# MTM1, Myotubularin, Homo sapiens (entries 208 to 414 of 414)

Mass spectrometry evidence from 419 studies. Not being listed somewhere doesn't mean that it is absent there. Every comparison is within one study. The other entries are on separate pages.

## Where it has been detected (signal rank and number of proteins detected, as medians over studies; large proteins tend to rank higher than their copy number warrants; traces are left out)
* exocrine pancreas parenchyma	#3700 of 5900 (1 study)
* prefrontal cortex	#4500 of 8500 (1 study)
* induced hepatocytes	#3700 of 5900 (1 study)
* GAMG cells	#4100 of 7000 (2 studies, 3900 to 4300)
* right atrium	#3600 of 5300 (1 study)
* interventricular septum	#3600 of 5400 (1 study)
* SW620 cells	#4200 of 7300 (2 studies, 4000 to 4400)
* Jurkat cells	#4300 of 7500 (7 studies, 2700 to 5800)
* skin tumor	#4000 of 6500 (1 study)
* ovarian tumor	#4400 of 8100 (2 studies, 4100 to 4800)
* kidney tubular epithelial cells	#4700 of 9200 (1 study)
* neutrophils	#3500 of 5000 (1 study)
* MIA PaCa-2 cells	#4100 of 7000 (3 studies, 3100 to 5000)
* BT-474 cells	#3900 of 6100 (3 studies, 2800 to 4700)
* hippocampal graft (Homo sapiens with Mus musculus)	#4300 of 7600 (1 study)
* HEK293 Flp-In cells	#4600 of 8400 (1 study)
* medulloblastoma	#4500 of 8200 (1 study)
* fibroblasts	#4300 of 7300 (1 study)
* cultured cancer cells	#4500 of 8300 (1 study)
* HFFF-TERT fibroblasts (Homo sapiens with Human betaherpesvirus 5)	#4400 of 7800 (1 study)
* Huh7 cells (Homo sapiens with SARS coronavirus)	#4000 of 6500 (1 study)
* jejunal enteroids	#4100 of 6700 (1 study)
* KM12SM cells	#4100 of 6700 (1 study)
* LS1034 cells	#4400 of 7900 (1 study)
* medulloblastoma tumor	#4600 of 8300 (1 study)
* HMC3 cells	#4500 of 8200 (1 study)
* HCCLM3 cells	#3800 of 5800 (1 study)
* Calu-3 cells (Homo sapiens with Severe acute respiratory syndrome coronavirus 2)	#4400 of 7500 (2 studies, 4300 to 4400)
* thoracic aorta	#4200 of 6800 (1 study)
* cancer cell lines	#4100 of 6600 (1 study)
* mesenchymal stem cells	#4400 of 7500 (1 study)
* AMO-1 cells	#3700 of 5300 (1 study)
* HCT116 cells	#4400 of 7600 (6 studies, 1300 to 5600)
* LX-2 cells	#4300 of 7300 (2 studies, 4300 to 4400)
* fibroblasts (Homo sapiens with Murine respirovirus)	#4300 of 7300 (1 study)
* HMy2.C1R cells	#4500 of 7700 (1 study)
* 293T cells (Homo sapiens with Severe acute respiratory syndrome coronavirus 2)	#4400 of 7600 (1 study)
* A549 cells	#4400 of 7400 (16 studies, middle half 4100 to 4800)
* ARPE-19 cells	#4700 of 8300 (1 study)
* 293T cells	#4500 of 7600 (1 study)
* vertebra	#3900 of 5700 (1 study)
* PANC-1 cells	#4600 of 7800 (3 studies, 4300 to 5000)
* NCI-H1975 cells	#4600 of 7900 (1 study)
* colorectal cancer organoids	#4100 of 6400 (1 study)
* cervical squamous cell carcinoma cells	#4100 of 6300 (1 study)
* lung endothelial cells	#4800 of 8500 (1 study)
* cardiac endothelial cells	#4800 of 8400 (1 study)
* retinal pigment epithelium	#4400 of 7100 (1 study)
* synovial membrane	#4400 of 7000 (1 study)
* SH-SY5Y cells	#5000 of 8900 (4 studies, 1300 to 6500)
* HEK293T cells	#4700 of 7800 (8 studies, middle half 4400 to 4900)
* pancreatic islets	#4400 of 6900 (1 study)
* K562 cells	#4600 of 7600 (6 studies, 4000 to 5600)
* fibroblasts (Homo sapiens with human cytomegalovirus)	#4300 of 6600 (1 study)
* MCF10A cells	#4600 of 7400 (3 studies, 2800 to 4700)
* induced pluripotent stem cells	#4700 of 7800 (8 studies, middle half 4400 to 4800)
* IMR-90 cells	#4600 of 7500 (1 study)
* myocardium	#4100 of 6000 (1 study)
* LP-1 cells	#4800 of 8100 (1 study)
* iPSC-derived endothelial cells	#4400 of 6700 (1 study)
* embryonic stem cells	#5100 of 9000 (3 studies, 4600 to 5500)
* liver endothelial cells	#5000 of 8400 (1 study)
* RKO cells	#4600 of 7300 (1 study)
* A549-hACE2 cells	#4500 of 6700 (1 study)
* Flp-In 293 cells	#4800 of 7700 (1 study)
* KM12C cells	#4500 of 6800 (1 study)
* lentoid bodies	#5100 of 8700 (1 study)
* foreskin fibroblasts	#5200 of 9000 (1 study)
* A549-hACE2 cells (Homo sapiens with Severe acute respiratory syndrome coronavirus 2)	#4500 of 6700 (1 study)
* cholangiocytes	#4800 of 7500 (1 study)
* pancreatic cancer cells	#4400 of 6300 (1 study)
* SaOS-2 cells	#4700 of 7000 (1 study)
* T-ALL cells	#4800 of 7500 (1 study)
* kidney endothelial cells	#5200 of 8500 (1 study)
* DLD-1 cells	#5500 of 9300 (2 studies, 5100 to 5800)
* aortic endothelial cells	#5200 of 8600 (1 study)
* OCI-Ly1 cells	#5100 of 7900 (1 study)
* glioma stem cells	#5300 of 8500 (2 studies, 4400 to 6100)
* skin organoid epidermis	#4800 of 7100 (1 study)
* SW1990 cells	#4800 of 7000 (1 study)
* VCaP cells	#4900 of 7100 (1 study)
* WM239A cells	#4900 of 7200 (1 study)
* NCI-H660 cells	#5700 of 9500 (1 study)
* brain endothelial cells	#5400 of 8500 (1 study)
* 22Rv1 cells	#5000 of 7300 (1 study)
* Caco-2 cells (Homo sapiens with Severe acute respiratory syndrome coronavirus 2)	#5100 of 7400 (1 study)
* HT-1080 cells	#5500 of 8500 (2 studies, 5500 to 5600)
* SEM cells	#5400 of 8100 (1 study)
* MEL202 R625G-DEG cells	#5400 of 7900 (1 study)
* iPSC-derived neural cells	#5500 of 8300 (1 study)
* U2OS cells	#5700 of 8700 (3 studies, 5300 to 6500)
* T-REx-293 cells	#6000 of 8900 (1 study)
* 1321N1 cells	#6800 of 11000 (1 study)
* iPSC-derived cardiomyocytes	#6900 of 11000 (1 study)
* prostate cancer cells	#6600 of 9600 (1 study)
* SK-MEL-28 cells	#7000 of 11000 (1 study)
* Merkel cell carcinoma xenograft tumor (Homo sapiens with Mus musculus)	#7100 of 11000 (1 study)

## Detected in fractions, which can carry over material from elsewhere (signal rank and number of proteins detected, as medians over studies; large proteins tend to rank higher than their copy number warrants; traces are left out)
* LAPC-4 cells, extracellular vesicles	#1200 of 5600 (1 study)
* spinal cord, synaptoneurosomes	#1500 of 5500 (1 study)

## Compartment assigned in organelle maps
* cytosol, including cytoskeleton	MCF7 cells
* plasma membrane	HEK293 cells
* ribosome	SGBS adipocytes
* cytosol	SGBS preadipocytes
* nucleus (UniProt gives cytoplasm and cell membrane)	CFBE41o- cells

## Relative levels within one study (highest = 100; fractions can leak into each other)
* BT-20 cells 100, HCC1419 cells 94, SUM149PT cells 71, HCC1143 cells 63, down to T47D cells 47
* OCI-AML2 cells 100, ME-1 cells 89, NB4 cells 89, OCI-AML5 cells 82, down to SD-1 cells 18
* Kasumi-10 cells 100, TALL-104 cells 94, 380 cells 69, COG-LL-394h cells 66, down to LC4-1 cells 23
* HuH-1 cells 100, HepG2 cells 93, SNU-182 cells 69, PLC/PRF/5 cells 62, down to HuH-6 cells 20
* AsPC-1 cells 100, MIA PaCa-2 cells 48, PANC-1 cells 20, SW1990 cells 16, down to Panc 10.05 cells 4
* HuH-1 cells 100, HepG2 cells 92, SNU-182 cells 69, PLC/PRF/5 cells 61, down to Huh-6 cells 20
* T47D cells mitochondria 100, MDA-MB-231 cells mitochondria 5, MCF-12F cells mitochondria 2
* NOMO-1 cells 100, MOLM-16 cells 91, K562 cells 27

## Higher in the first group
* SARS-CoV-2 infection (24 h) vs mock, in human Calu-3 cells: 1.4-fold (n=3)
* differentiated cells vs stem cells, in differentiated epithelial cells of human colon organoids grown in vitro vs stem cells of human colon organoids grown in vitro: 1.7-fold (n=3)
* 5 µM FRB44 vs untreated, in patient-derived GNS166 glioma stem cells cultured as adherent neural stem cell cultures: 1.5-fold (n=4)
* 5 µM FRB56 vs untreated, in patient-derived GNS166 glioma stem cells cultured as adherent neural stem cell cultures: 1.6-fold (n=4)
* BRG1 knockout after 8 months vs early time point, in human HCT116 colorectal cancer cells: 2.6-fold (n=2)
* ATP5F1B knockout vs wild type, in human HEK293 cells: 1.7-fold (n=3)
* induced hepatocytes vs iPSCs, both control, in induced hepatocytes differentiated from human iPSCs in culture vs human induced pluripotent stem cells: 1.8-fold (n=5)
* day 60 vs day 5 of maturation, cTnC D65A mutant, in human iPSC-derived cardiomyocytes: 2.6-fold (n=3)
* passage 0 vs day 17 of differentiation, in human induced pluripotent stem cells differentiated into keratinocytes in culture: 1.5-fold (n=5)
* day 21 of differentiation vs day 0 iPSCs, in human Ff-I01 iPSCs differentiated into hepatocyte-like cells in 2D culture: 1.7-fold (n=3)
* basal-out suspension culture vs Matrigel culture, both in differentiation medium for 6 days, in human jejunal enteroids derived from adult stem cells: 1.8-fold (n=4)
* apical-out suspension culture vs Matrigel culture, both in differentiation medium for 6 days, in human jejunal enteroids derived from adult stem cells: 2.1-fold (n=4)
* differentiation day 4 (96 h) vs proliferating myoblasts (day -1), in immortalized human KM155C25 skeletal muscle satellite cells: 1.3-fold (n=3)
* 10 nM R1881 vs ethanol vehicle, in human LNCaP cells grown in charcoal-stripped serum medium: 1.6-fold (n=3)
* co-culture with neural progenitor cells vs spheroids alone, in human MCF-7 breast cancer cells FACS-sorted from 3D spheroids: 1.5-fold (n=4)
* long-term estrogen-deprived (LTED) vs parental, both serum-starved and unstimulated, in human MCF7 breast cancer cells: 2-fold (n=3)
* tamoxifen-resistant (TAMR) vs parental, both serum-starved and unstimulated, in human MCF7 breast cancer cells: 1.6-fold (n=3)
* long-term estrogen-deprived (LTED) cells in their own estrogen-free medium vs parental cells in normal medium, in human MCF7 breast cancer cells: 2.5-fold (n=3)
* tamoxifen-resistant (TAMR) cells with 4-hydroxytamoxifen vs parental cells in normal medium, in human MCF7 breast cancer cells: 2-fold (n=3)
* long-term estrogen deprivation vs parental regular medium, in human MCF7 breast cancer cells: 2.6-fold (n=3)
* BCL2 inhibitor (72 h) vs DMSO, in human high-grade serous ovarian cancer cells: 4.1-fold (n=3)
* MEK inhibitor (72 h) vs DMSO, in human high-grade serous ovarian cancer cells: 7.8-fold (n=3)
* day 3 vs day 0 of neuronal induction, 2D culture, in human ReNcell neural stem cells differentiated into neurons: 2-fold (n=2)
* day 8 vs day 0 of neuronal induction, 2D culture, in human ReNcell neural stem cells differentiated into neurons: 2.6-fold (n=2)
* day 18 vs day 0 of neuronal induction, 2D culture, in human ReNcell neural stem cells differentiated into neurons: 2.2-fold (n=2)
* day 3 vs day 0 of neuronal induction, 3D culture, in human ReNcell neural stem cells differentiated into neurons: 1.7-fold (n=2)
* day 8 vs day 0 of neuronal induction, 3D culture, in human ReNcell neural stem cells differentiated into neurons: 1.6-fold (n=2)
* 2 days after wounding vs 1 day after wounding, in full-thickness skin biopsies from leg wounds of healthy older adults: 1.6-fold (n=14)
* 7 days after wounding vs 1 day after wounding, in full-thickness skin biopsies from leg wounds of healthy older adults: 1.5-fold (n=14)
* EZH2 inhibitor vs DMSO, in human SU-DHL-6 diffuse large B cell lymphoma cells: 1.8-fold (n=4)
* MZ1-resistant vs parental, in human SUM159 breast cancer cells: 2.8-fold (n=4)
* semantic dementia vs non-demented controls, in laser-microdissected grey matter of temporal cortex from human post-mortem brain: 1.8-fold (n=22)
* prostratin vs untreated, in human U937 promonocytic cells: 1.3-fold (n=3)

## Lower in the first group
* gemcitabine (20 nM, 24 h) vs untreated, in human A375 melanoma cells: 1.5-fold (n=3)
* EBV infection (2 days) vs uninfected, in primary B cells isolated from human peripheral blood and cultured: 1.6-fold (n=3)
* EBV infection (4 days) vs uninfected, in primary B cells isolated from human peripheral blood and cultured: 2.1-fold (n=3)
* EBV infection (7 days) vs uninfected, in primary B cells isolated from human peripheral blood and cultured: 2.3-fold (n=3)
* EBV infection (14 days) vs uninfected, in primary B cells isolated from human peripheral blood and cultured: 2.7-fold (n=3)
* EBV infection (28 days) vs uninfected, in primary B cells isolated from human peripheral blood and cultured: 3.1-fold (n=3)
* colorectal cancer tumor vs adjacent normal tissue, in colon tissue from colorectal cancer patients: 1.5-fold (n=45)
* cortical organoids (IDMA medium) vs undifferentiated iPSCs, in 10-week cortical organoids differentiated from human induced pluripotent stem cells vs human induced pluripotent stem cells (UCLiOO017-A-1 line): quantified only in iPSC (n=3)
* invasive carcinoma vs FOXJ1-negative epithelium, in laser-microdissected epithelial cells from human fallopian tube lesions and high-grade serous carcinoma: 1.7-fold (n=6)
* CB039 (24 h) vs DMSO, in human HCT-116 colon cancer cells: 2.5-fold (n=4)
* CB093 (24 h) vs DMSO, in human HCT-116 colon cancer cells: 1.8-fold (n=4)
* ATP5PD knockout vs wild type, in human HEK293T cells: 1.6-fold (n=3)
* Torin2 (24 h) vs DMSO, in human HMC3 microglial cells: 1.8-fold (n=3)
* DMAG-17 (3 days) vs untreated, in proliferative early-passage human IMR90 lung fibroblasts: 1.7-fold (n=3)
* day 4 vs day 0 of neuronal differentiation, in H9 human embryonic stem cells differentiating into induced neurons by NGN2 induction: 1.5-fold (n=2)
* day 6 vs day 0 of neuronal differentiation, in H9 human embryonic stem cells differentiating into induced neurons by NGN2 induction: 1.7-fold (n=2)
* day 8 vs day 0 of neuronal differentiation, in H9 human embryonic stem cells differentiating into induced neurons by NGN2 induction: 1.5-fold (n=2)
* day 10 vs day 0 of neuronal differentiation, in H9 human embryonic stem cells differentiating into induced neurons by NGN2 induction: 1.5-fold (n=2)
* day 12 vs day 0 of neuronal differentiation, in H9 human embryonic stem cells differentiating into induced neurons by NGN2 induction: 1.7-fold (n=2)
* day 7 of neuronal induction vs undifferentiated iPSCs, in human iPSC-derived cells carrying doxycycline-inducible NGN2, cultured feeder-free: 2.5-fold (n=3)
* day 14 of neuronal induction vs undifferentiated iPSCs, in human iPSC-derived cells carrying doxycycline-inducible NGN2, cultured feeder-free: 2.4-fold (n=3)
* JC polyomavirus infection (day 21) vs mock infection, in small extracellular vesicles from the supernatant of human iPSC-derived astrocytes: 1.6-fold (n=4)
* day 3 of neuronal differentiation vs undifferentiated iPSCs, in human KOLF2.1J iPSCs differentiated into neurons in culture: 1.8-fold (n=5)
* day 7 of neuronal differentiation vs undifferentiated iPSCs, in human KOLF2.1J iPSCs differentiated into neurons in culture: 2.9-fold (n=5)
* day 10 of neuronal differentiation vs undifferentiated iPSCs, in human KOLF2.1J iPSCs differentiated into neurons in culture: 2.5-fold (n=5)
* day 14 of neuronal differentiation vs undifferentiated iPSCs, in human KOLF2.1J iPSCs differentiated into neurons in culture: 2.9-fold (n=5); this study has 2 more such comparisons
* day 7 of differentiation vs day 0 iPSCs, in human Ff-I01 iPSCs differentiated into hepatocyte-like cells in 2D culture: 2.4-fold (n=3)
* day 9 of differentiation vs day 0 iPSCs, in human Ff-I01 iPSCs differentiated into hepatocyte-like cells in 2D culture: 1.7-fold (n=3)
* RNF19B activation vs non-targeting control, both after CTL019 CAR-T cells, in human JeKo-1 mantle cell lymphoma cells with CRISPR activation: 2.2-fold (n=3)
* chronic BRAF-inhibitor resistant vs parental, both DMSO-treated, in human K029A melanoma cells: 1.5-fold (n=3)
* idiopathic pulmonary fibrosis vs control, in lung tissue biopsies from adult patients: 1.7-fold (n=11)
* lung tumor vs normal tumor-adjacent tissue, in lung tissue of non-small cell lung cancer patients: 1.6-fold (n=25)
* 100 nM crenolanib vs DMSO control, in human MOLM-14 acute myeloid leukemia cells: 1.3-fold (n=3)
* crenolanib plus HPI-1 combination vs DMSO control, in human MOLM-14 acute myeloid leukemia cells: 1.3-fold (n=3)
* long-term zinc treatment vs untreated, in human PC-3 prostate cancer cells: 2.2-fold (n=3)
* Semliki Forest virus infection vs mock, in human THP-1 cells: 1.6-fold (n=4)
* PMA-differentiated M0 macrophages vs undifferentiated THP-1 monocytes, in PMA-differentiated human THP-1 macrophages vs human THP-1 cells: 2.2-fold (n=3)
* DON vs untreated, in human U937 promonocytic cells: 1.3-fold (n=3)

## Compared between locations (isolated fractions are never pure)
* late vs early endosomes, infected without amphotericin B, in Homo sapiens A549 cells: 2-fold lower (n=3)
* primary adipocytes vs stromal vascular fraction, in Homo sapiens: 1.7-fold lower (n=7)
* nucleus vs cytosol, resting cells, in Homo sapiens CD4+ T cells: 3.6-fold lower (n=3)
* membrane/organelle fraction vs cytosol, resting cells, in Homo sapiens CD4+ T cells: 2.4-fold lower (n=3)
* hepatic stellate cells vs hepatocytes, in Homo sapiens: 15-fold lower (n=3)
* HepG2 cells vs PH5CH hepatocytes, in Homo sapiens: 2.5-fold higher (n=3)
* HUVECs vs iPSCs, in Homo sapiens: 2.4-fold higher (n=3)

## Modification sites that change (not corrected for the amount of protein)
* S13 phosphorylation (Q13496): 30 min anti-IgM stimulation vs unstimulated, both with DMSO solvent, in human BL-2 Burkitt lymphoma cells: 3.3-fold higher (n=2)
* S13 phosphorylation (Q13496): SCF (8 min) vs untreated, in human skin-derived mast cells cultured from skin: 3.6-fold lower (n=3)
* S13 phosphorylation (Q13496): 8 days vs 0 min of differentiation, in human pluripotent stem cells differentiating into cerebral organoids: 1.5-fold lower (n=4)
* S18 phosphorylation (Q13496): 30 min anti-IgM stimulation vs unstimulated, both with DMSO solvent, in human BL-2 Burkitt lymphoma cells: 1.3-fold higher (n=2)
* S18 phosphorylation (Q13496): 10% serum (10 min) vs untreated, in human BT-474 cells: 3.7-fold lower (n=4)
* S221 phosphorylation (Q13496): 2 µM rosiglitazone vs solvent control, in differentiated human SGBS adipocytes at day 12: 1.8-fold lower (n=4)
* S221 phosphorylation (Q13496): differentiated adipocytes (solvent) vs preadipocytes, in differentiated human SGBS adipocytes at day 12 vs human SGBS preadipocytes: quantified only in solvent (n=4)
* S23 phosphorylation (Q13496): MRTX1257 (24 h) vs DMSO, in human SW837 colorectal cancer cells: 1.3-fold higher (n=4)
* S23 phosphorylation (Q13496): MRTX1257 (72 h) vs DMSO, in human SW837 colorectal cancer cells: 1.7-fold higher (n=4)
* S588 phosphorylation (Q13496): CRP-XL (10 µg/ml, 5 min) vs resting, in washed blood platelets from healthy adult volunteers: 2.4-fold higher (n=5)
* S588 phosphorylation (Q13496): 10% serum (10 min) vs untreated, in human BT-474 cells: 3-fold higher (n=4)
* S588 phosphorylation (Q13496): 10% serum (10 min) vs untreated, in human cardiac myocytes (HCM) in culture: 1.6-fold higher (n=4)
* S588 phosphorylation (Q13496): 10% serum (10 min) vs untreated, in human DLD-1 cells: 82-fold higher (n=4)
* S588 phosphorylation (Q13496): 10% serum (10 min) vs untreated, in human HaCaT cells: 47-fold higher (n=4)
* S588 phosphorylation (Q13496): 10% serum (10 min) vs untreated, in human HepG2 cells: 2-fold higher (n=4)
* S588 phosphorylation (Q13496): 10% serum (10 min) vs untreated, in human ML-1 cells: 3.4-fold higher (n=4)
* S588 phosphorylation (Q13496): LB-100 (4 µM, 12 h) vs untreated, in human SW-480 colorectal adenocarcinoma cells: 1.7-fold higher (n=4)